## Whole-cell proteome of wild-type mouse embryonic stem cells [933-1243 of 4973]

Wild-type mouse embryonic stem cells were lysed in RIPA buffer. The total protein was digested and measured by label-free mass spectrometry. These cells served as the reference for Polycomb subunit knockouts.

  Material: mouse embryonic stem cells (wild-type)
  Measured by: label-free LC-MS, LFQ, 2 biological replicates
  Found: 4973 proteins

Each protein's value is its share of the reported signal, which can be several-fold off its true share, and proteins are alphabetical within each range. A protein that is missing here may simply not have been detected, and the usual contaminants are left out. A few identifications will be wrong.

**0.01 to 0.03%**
symbol,accession,protein_name
1810009A15Rik,Q9D937,Uncharacterized protein C11orf98 homolog
Aatf,Q9JKX4,Protein AATF
Acaca,Q5SWU9,Acetyl-CoA carboxylase 1
Acot9/Acot10,Q9R0X4,"Acyl-coenzyme A thioesterase 9, mitochondrial"
Acp1,Q9D358,Low molecular weight phosphotyrosine protein phosphatase
Acp6,Q8BP40,Lysophosphatidic acid phosphatase type 6
Adnp,Q9Z103,Activity-dependent neuroprotector homeobox protein
Adprh,P54923,ADP-ribosylhydrolase ARH1
Adrm1,Q9JKV1,Proteasomal ubiquitin receptor ADRM1
Afdn,Q9QZQ1,Afadin
Afg2a,Q3UMC0,ATPase family gene 2 protein homolog A
Agps,Q8C0I1,"Alkyldihydroxyacetonephosphate synthase, peroxisomal"
Ahctf1,Q8CJF7,Protein ELYS
Aifm1,Q9Z0X1,"Apoptosis-inducing factor 1, mitochondrial"
Aimp2,Q8R010,Aminoacyl tRNA synthase complex-interacting multifunctional protein 2
Aldh7a1,Q9DBF1,Alpha-aminoadipic semialdehyde dehydrogenase
Amt,Q8CFA2,"Aminomethyltransferase, mitochondrial"
Ankrd17,Q99NH0,Ankyrin repeat domain-containing protein 17
Anxa7,Q07076,Annexin A7
Ap1b1,O35643,AP-1 complex subunit beta-1
Arpc4,P59999,Actin-related protein 2/3 complex subunit 4
Ash2l,Q91X20,Set1/Ash2 histone methyltransferase complex subunit ASH2
Atp5f1d,Q9D3D9,"ATP synthase F(1) complex subunit delta, mitochondrial"
Atp5me,Q06185,"ATP synthase F(0) complex subunit e, mitochondrial"
Atp5mk,Q78IK2,"ATP synthase F(0) complex subunit k, mitochondrial"
Atp6v1e1,P50518,V-type proton ATPase subunit E 1
Atp6v1g1,Q9CR51,V-type proton ATPase subunit G 1
Atrx,Q61687,Transcriptional regulator ATRX
Bag6,Q9Z1R2,Large proline-rich protein BAG6
Bcap31,Q61335,B-cell receptor-associated protein 31
Bcas2,Q9D287,Pre-mRNA-splicing factor SPF27
Bcat2,O35855,"Branched-chain-amino-acid aminotransferase, mitochondrial"
Birc6,O88738,Dual E2 ubiquitin-conjugating enzyme/E3 ubiquitin-protein ligase BIRC6
Bms1,Q6PGF5,"BMS1 homolog, ribosome assembly protein (Yeast)"
Bop1,P97452,Ribosome biogenesis protein BOP1
Brd2,Q7JJ13,Bromodomain-containing protein 2
Brd4,Q9ESU6,Bromodomain-containing protein 4
Bsg,P18572,Basigin
Bysl,O54825,Bystin
C1qbp,Q8R5L1,"Complement component 1 Q subcomponent-binding protein, mitochondrial"
Calu,O35887,Calumenin
Capza1,Q5RKN9,F-actin-capping protein subunit alpha
Carm1,Q9WVG6,Histone-arginine methyltransferase CARM1
Cat,P24270,Catalase
Cbr1,P48758,Carbonyl reductase [NADPH] 1
Cdc42,P60766,Cell division control protein 42 homolog
Cdc73,Q8JZM7,Parafibromin
Cdk11b,P24788,Cyclin-dependent kinase 11B
Cebpz,P53569,CCAAT/enhancer-binding protein zeta
Cherp,Q8CGZ0,Calcium homeostasis endoplasmic reticulum protein
Chmp4b,Q9D8B3,Charged multivesicular body protein 4b
Chtop,Q9CY57,Chromatin target of PRMT1 protein
Clic1,Q9Z1Q5,Chloride intracellular channel protein 1
Clic4,Q9QYB1,Chloride intracellular channel protein 4
Clpp,O88696,"ATP-dependent Clp protease proteolytic subunit, mitochondrial"
Cluh,Q5SW19,Clustered mitochondria protein homolog
Cobl,Q5NBX1,Protein cordon-bleu
Cops2,P61202,COP9 signalosome complex subunit 2
Cops5,O35864,COP9 signalosome complex subunit 5
Cops6,O88545,COP9 signalosome complex subunit 6
Cox6b1,P56391,Cytochrome c oxidase subunit 6B1
Cox6c,Q9CPQ1,Cytochrome c oxidase subunit 6C
Cstf2,Q8BIQ5,Cleavage stimulation factor subunit 2
Ctnnbl1,Q9CWL8,Beta-catenin-like protein 1
Cul1,Q9WTX6,Cullin-1
Cul3,Q9JLV5,Cullin-3
Cul5,Q9D5V5,Cullin-5
Cyb5a,P56395,Cytochrome b5
Cycs,P62897,"Cytochrome c, somatic"
Cyrib,Q921M7,CYFIP-related Rac1 interactor B
Dazap1,Q9JII5,DAZ-associated protein 1
Dcakd,Q8BHC4,Dephospho-CoA kinase domain-containing protein
Dcps,Q9DAR7,m7GpppX diphosphatase
Dctn2,Q99KJ8,Dynactin subunit 2
Ddah1,Q9CWS0,"N(G),N(G)-dimethylarginine dimethylaminohydrolase 1"
Ddt,O35215,D-dopachrome decarboxylase
Ddx23,D3Z0M9,Probable ATP-dependent RNA helicase DDX23
Ddx24,Q9ESV0,ATP-dependent RNA helicase DDX24
Ddx47,Q9CWX9,Probable ATP-dependent RNA helicase DDX47
Ddx54,Q8K4L0,ATP-dependent RNA helicase DDX54
Dhfr,P00375,Dihydrofolate reductase
Diaph1,O08808,Protein diaphanous homolog 1
Dimt1,Q9D0D4,Dimethyladenosine transferase
Dnajb1,Q9QYJ3,DnaJ homolog subfamily B member 1
Dnm1l,Q8K1M6,Dynamin-1-like protein
Dnttip2,Q8R2M2,Deoxynucleotidyltransferase terminal-interacting protein 2
Dppa5a/Dppa5b,Q9CQS7,Developmental pluripotency-associated protein 5A
Dpy30,Q99LT0,Protein dpy-30 homolog
Dtymk,P97930,Thymidylate kinase
Dync1li1,Q8R1Q8,Cytoplasmic dynein 1 light intermediate chain 1
Dynll2,Q9D0M5,"Dynein light chain 2, cytoplasmic"
Echs1,Q8BH95,"Enoyl-CoA hydratase, mitochondrial"
Edf1,Q9JMG1,Endothelial differentiation-related factor 1
Elac2,Q80Y81,Zinc phosphodiesterase ELAC protein 2
Elob,P62869,Elongin-B
Emd,O08579,Emerin
Epb41l2,O70318,Band 4.1-like protein 2
Eps15l1,Q60902,Epidermal growth factor receptor substrate 15-like 1
Esrrb,Q61539,Steroid hormone receptor ERR2
Exosc10,P56960,Exosome complex component 10
F6S6M1,F6S6M1,
Fabp5,Q05816,Fatty acid-binding protein 5
Fam169a,Q5XG69,Soluble lamin-associated protein of 75 kDa
Fdps,Q920E5,Farnesyl pyrophosphate synthase
Fen1,P39749,Flap endonuclease 1
Fermt2,Q8CIB5,Fermitin family homolog 2
Galk1,Q9R0N0,Galactokinase
Gar1,Q9CY66,H/ACA ribonucleoprotein complex subunit 1
Gclm,O09172,Glutamate--cysteine ligase regulatory subunit
Gfm1,Q8K0D5,"Elongation factor G, mitochondrial"
Gfpt2,Q9Z2Z9,Glutamine--fructose-6-phosphate aminotransferase [isomerizing] 2
Gldc,Q91W43,"Glycine dehydrogenase (decarboxylating), mitochondrial"
Glul,P15105,Glutamine synthetase
Gnpda1,O88958,Glucosamine-6-phosphate deaminase 1
Gps1,Q99LD4,COP9 signalosome complex subunit 1
Grb2,Q60631,Growth factor receptor-bound protein 2
Gstp1,P19157,Glutathione S-transferase P 1
Gtf2e1,Q9D0D5,General transcription factor IIE subunit 1
Gtf2f1,Q3THK3,General transcription factor IIF subunit 1
Hdac2,P70288,Histone deacetylase 2
Hdgfl2,Q3UMU9,Hepatoma-derived growth factor-related protein 2
Heatr3,Q8BQM4,HEAT repeat-containing protein 3
Hibadh,Q99L13,"3-hydroxyisobutyrate dehydrogenase, mitochondrial"
Hnrnpa0,Q9CX86,Heterogeneous nuclear ribonucleoprotein A0
Hnrnpdl,Q9Z130,Heterogeneous nuclear ribonucleoprotein D-like
Hnrnpll,Q921F4,Heterogeneous nuclear ribonucleoprotein L-like
Hnrnpr,Q8VHM5,Heterogeneous nuclear ribonucleoprotein Q
Hsd17b4,P51660,Peroxisomal multifunctional enzyme type 2
Ide,Q9JHR7,Insulin-degrading enzyme
Idh3b,Q91VA7,"Isocitrate dehydrogenase [NAD] subunit, mitochondrial"
Igf2bp3,Q9CPN8,Insulin-like growth factor 2 mRNA-binding protein 3
Ik,Q9Z1M8,Protein Red
Impa1,O55023,Inositol monophosphatase 1
Ipo4,Q8VI75,Importin-4
Ipo9,Q91YE6,Importin-9
Isyna1,Q9JHU9,Inositol-3-phosphate synthase 1
Itga6,Q61739,Integrin alpha-6
Jarid2,Q62315,Protein Jumonji
Khdrbs1,Q60749,"KH domain-containing, RNA-binding, signal transduction-associated protein 1"
Kif20a,P97329,Kinesin-like protein KIF20A
Kif22,Q3V300,Kinesin-like protein KIF22
Krt8,P11679,"Keratin, type II cytoskeletal 8"
Lactb2,Q99KR3,Endoribonuclease LACTB2
Lamp1,P11438,Lysosome-associated membrane glycoprotein 1
Larp4,Q8BWW4,La-related protein 4
Lgals1,P16045,Galectin-1
Lrpap1,P55302,Alpha-2-macroglobulin receptor-associated protein
Lrrc40,Q9CRC8,Leucine-rich repeat-containing protein 40
Lsm4,Q9QXA5,U6 snRNA-associated Sm-like protein LSm4
Luc7l2,Q7TNC4,Putative RNA-binding protein Luc7-like 2
Macroh2a1,Q9QZQ8,Core histone macro-H2A.1
Manf,Q9CXI5,Mesencephalic astrocyte-derived neurotrophic factor
Maoa,Q64133,Amine oxidase [flavin-containing] A
Map1b,P14873,Microtubule-associated protein 1B
Map1s,Q8C052,Microtubule-associated protein 1S
Marcks,P26645,Myristoylated alanine-rich C-kinase substrate
Mcmbp,Q8R3C0,Mini-chromosome maintenance complex-binding protein
Metap1,Q8BP48,Methionine aminopeptidase 1
Metap2,O08663,Methionine aminopeptidase 2
Mov10,P23249,Putative helicase MOV-10
Mri1,Q9CQT1,Methylthioribose-1-phosphate isomerase
Mrpl12,Q9DB15,Large ribosomal subunit protein bL12m
Mrto4,Q9D0I8,mRNA turnover protein 4 homolog
Mtap,Q9CQ65,S-methyl-5'-thioadenosine phosphorylase
Mtch2,Q791V5,Mitochondrial carrier homolog 2
Myef2,Q8C854,Myelin expression factor 2
Myg1,Q9JK81,MYG1 exonuclease
Nacc1,Q7TSZ8,Nucleus accumbens-associated protein 1
Nans,Q99J77,N-acetylneuraminate-9-phosphate synthase
Ncaph,Q8C156,Condensin complex subunit 2
Nhp2,Q9CRB2,H/ACA ribonucleoprotein complex subunit 2
Nip7,Q9CXK8,60S ribosome subunit biogenesis protein NIP7 homolog
Nol11,Q8BJW5,Nucleolar protein 11
Nomo1,Q6GQT9,BOS complex subunit NOMO1
Nop10,Q9CQS2,H/ACA ribonucleoprotein complex subunit 3
Npm3,Q9CPP0,Nucleoplasmin-3
Nrdc,Q8BHG1,Nardilysin
Nufip2,Q5F2E7,FMR1-interacting protein NUFIP2
Nup107,Q8BH74,Nuclear pore complex protein Nup107
Nup160,Q9Z0W3,Nuclear pore complex protein Nup160
Nup54,Q8BTS4,Nuclear pore complex protein Nup54
Nup62,Q63850,Nuclear pore glycoprotein p62
Nutf2,P61971,Nuclear transport factor 2
Nxf1,Q99JX7,Nuclear RNA export factor 1
Ogdhl,E9Q7L0,"2-oxoglutarate dehydrogenase-like, mitochondrial"
Pacsin2,Q9WVE8,Protein kinase C and casein kinase substrate in neurons protein 2
Pafah1b1,P63005,Platelet-activating factor acetylhydrolase IB subunit beta
Pak2,Q8CIN4,Serine/threonine-protein kinase PAK 2
Pcm1,Q9R0L6,Pericentriolar material 1 protein
Pcnp,Q6P8I4,PEST proteolytic signal-containing nuclear protein
Pdcd5,P56812,Programmed cell death protein 5
Pfdn5,Q9WU28,Prefoldin subunit 5
Pgls,Q9CQ60,6-phosphogluconolactonase
Pnn,O35691,Pinin
Pno1,Q9CPS7,RNA-binding protein PNO1
Pold1,P52431,DNA polymerase delta catalytic subunit
Poldip3,Q8BG81,Polymerase delta-interacting protein 3
Polr1a,O35134,DNA-directed RNA polymerase I subunit RPA1
Polr2b,Q8CFI7,DNA-directed RNA polymerase II subunit RPB2
Polr2e,Q80UW8,"DNA-directed RNA polymerases I, II, and III subunit RPABC1"
Pop1,Q9D4G5,"Processing of precursor 1, ribonuclease P/MRP family, (S. cerevisiae)"
Pou5f1,P20263,"POU domain, class 5, transcription factor 1"
Ppih,Q9D868,Peptidyl-prolyl cis-trans isomerase H
Ppp4r3a,Q6P2K6,Serine/threonine-protein phosphatase 4 regulatory subunit 3A
Ppp5c,Q60676,Serine/threonine-protein phosphatase 5
Ppp6r3,Q922D4,Serine/threonine-protein phosphatase 6 regulatory subunit 3
Prpf4,Q9DAW6,U4/U6 small nuclear ribonucleoprotein Prp4
Psma2,P49722,Proteasome subunit alpha type-2
Psmd8,Q9CX56,26S proteasome non-ATPase regulatory subunit 8
Psme1,P97371,Proteasome activator complex subunit 1
Psme3ip1,Q91WE2,PSME3-interacting protein
Psmg1,Q9JK23,Proteasome assembly chaperone 1
Psph,Q99LS3,Phosphoserine phosphatase
Ptk7,Q8BKG3,Inactive tyrosine-protein kinase 7
Pym1,Q8CHP5,Partner of Y14 and mago
Rab2a,P53994,Ras-related protein Rab-2A
Rab5c,P35278,Ras-related protein Rab-5C
Rad50,P70388,DNA repair protein RAD50
Ranbp3,Q9CT10,Ran-binding protein 3
Rap1a,P62835,Ras-related protein Rap-1A
Rbm27,Q5SFM8,RNA-binding protein 27
Rbm28,Q8CGC6,RNA-binding protein 28
Rbpms,Q9WVB0,RNA-binding protein with multiple splicing
Rbpms2,Q8VC52,RNA-binding protein with multiple splicing 2
Rbx1,P62878,E3 ubiquitin-protein ligase RBX1
Rcl1,Q9JJT0,RNA 3'-terminal phosphate cyclase-like protein
Resf1,Q5DTW7,Retroelement silencing factor 1
Rfc1,P35601,Replication factor C subunit 1
Rfc2,Q9WUK4,Replication factor C subunit 2
Rfc3,Q8R323,Replication factor C subunit 3
Rfc4,Q99J62,Replication factor C subunit 4
Rfc5,Q9D0F6,Replication factor C subunit 5
Rnmt,Q9D0L8,mRNA cap guanine-N(7) methyltransferase
Rpa2,Q62193,Replication protein A 32 kDa subunit
Rpl22l1,Q9D7S7,Ribosomal protein eL22-like 1
Rpl7l1,Q9D8M4,Large ribosomal subunit protein uL30-like 1
Rps6ka1,P18653,Ribosomal protein S6 kinase alpha-1
Sec23ip,Q6NZC7,SEC23-interacting protein
Sec31a,Q3UPL0,Protein transport protein Sec31A
Sec61a1,P61620,Protein transport protein Sec61 subunit alpha isoform 1
Sec61b,Q9CQS8,Protein transport protein Sec61 subunit beta
Senp3,Q9EP97,Sentrin-specific protease 3
Septin9,Q80UG5,Septin-9
Serpinh1,P19324,Serpin H1
Sh3gl1,Q62419,Endophilin-A2
Skt,A2AQ25,Sickle tail protein
Slc7a5,Q9Z127,Large neutral amino acids transporter small subunit 1
Smarce1,O54941,SWI/SNF-related matrix-associated actin-dependent regulator of chromatin subfamily E member 1
Snrnp40,Q6PE01,U5 small nuclear ribonucleoprotein 40 kDa protein
Snrpb/Snrpn,P27048,Small nuclear ribonucleoprotein-associated protein B
Snrpb2,Q9CQI7,U2 small nuclear ribonucleoprotein B''
Snrpc,Q62241,U1 small nuclear ribonucleoprotein C
Snrpd1,P62315,Small nuclear ribonucleoprotein Sm D1
Snrpe,P62305,Small nuclear ribonucleoprotein E
Snrpf,P62307,Small nuclear ribonucleoprotein F
Sod2,P09671,"Superoxide dismutase [Mn], mitochondrial"
Sox2,P48432,Transcription factor SOX-2
Spag7,Q7TNE3,Sperm-associated antigen 7
Srp68,Q8BMA6,Signal recognition particle subunit SRP68
Srpk1,O70551,SRSF protein kinase 1
Srprb,P47758,Signal recognition particle receptor subunit beta
Srrm1,Q52KI8,Serine/arginine repetitive matrix protein 1
Srsf11,Q3UIX4,Serine and arginine-rich splicing factor 11
Ssbp1,Q9CYR0,"Single-stranded DNA-binding protein, mitochondrial"
Sucla2,Q9Z2I9,"Succinate--CoA ligase [ADP-forming] subunit beta, mitochondrial"
Sumo2,P61957,Small ubiquitin-related modifier 2
Sympk,Q80X82,Symplekin
Tbca,P48428,Tubulin-specific chaperone A
Tet1,Q3URK3,Methylcytosine dioxygenase TET1
Thumpd1,Q99J36,THUMP domain-containing protein 1
Timm13,P62075,Mitochondrial import inner membrane translocase subunit Tim13
Tnpo3,Q6P2B1,Transportin-3
Tns3,Q5SSZ5,Tensin-3
Tomm40,Q9QYA2,Mitochondrial import receptor subunit TOM40 homolog
Tpm1,P58771,Tropomyosin alpha-1 chain
Tra2b,P62996,Transformer-2 protein homolog beta
Trmt112,Q9DCG9,Multifunctional methyltransferase subunit TRM112-like protein
Trnt1,Q8K1J6,"CCA tRNA nucleotidyltransferase 1, mitochondrial"
Tsn,Q62348,Translin
Tsr1,Q5SWD9,Pre-rRNA-processing protein TSR1 homolog
Tubb3,Q9ERD7,Tubulin beta-3 chain
Tubb6,Q922F4,Tubulin beta-6 chain
Twf1,Q91YR1,Twinfilin-1
Txlna,Q6PAM1,Alpha-taxilin
Uba6,Q8C7R4,Ubiquitin-like modifier-activating enzyme 6
Ube2c,Q9D1C1,Ubiquitin-conjugating enzyme E2 C
Ube2d3/Ube2d2,P61079,Ubiquitin-conjugating enzyme E2 D3
Ube2i,P63280,SUMO-conjugating enzyme UBC9
Ube2m,P61082,NEDD8-conjugating enzyme Ubc12
Ube2z,Q3UE37,Ubiquitin-conjugating enzyme E2 Z
Ubfd1,Q78JW9,Ubiquitin domain-containing protein UBFD1
Ubqln4,Q99NB8,Ubiquilin-4
Ubxn1,Q922Y1,UBX domain-containing protein 1
Uqcrfs1,Q9CR68,"Cytochrome b-c1 complex subunit Rieske, mitochondrial"
Urb1,Q571H0,Nucleolar pre-ribosomal-associated protein 1
Usp15,Q8R5H1,Ubiquitin carboxyl-terminal hydrolase 15
Utp15,Q8C7V3,U3 small nucleolar RNA-associated protein 15 homolog
Utp18,Q5SSI6,U3 small nucleolar RNA-associated protein 18 homolog
Vps4b,P46467,Vacuolar protein sorting-associated protein 4B
Wdhd1,P59328,WD repeat and HMG-box DNA-binding protein 1
Wdr18,Q4VBE8,WD repeat-containing protein 18
Wdr3,Q8BHB4,WD repeat-containing protein 3
Wdr74,Q8VCG3,WD repeat-containing protein 74
Wdr82,Q8BFQ4,WD repeat-containing protein 82
Xrcc6,P23475,X-ray repair cross-complementing protein 6
Zc3h11a,Q6NZF1,Zinc finger CCCH domain-containing protein 11A
Zc3h18,Q0P678,Zinc finger CCCH domain-containing protein 18
Zfp57,Q8C6P8,Zinc finger protein 57
Zfr,O88532,Zinc finger RNA-binding protein
Znf638,Q61464,Zinc finger protein 638
Zpr1,Q62384,Zinc finger protein ZPR1